# PE 14:0_18:3

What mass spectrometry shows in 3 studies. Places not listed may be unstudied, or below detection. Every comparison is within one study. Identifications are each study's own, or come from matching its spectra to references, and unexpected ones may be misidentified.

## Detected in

- head (Drosophila melanogaster)	1 study
- fruit (Fragaria x ananassa)	1 study
- MCF-7 cells (Homo sapiens)	1 study
- leaf (Lactuca sativa)	1 study
- leaf (Ocimum basilicum)	1 study
- fruit (Solanum lycopersicum)	1 study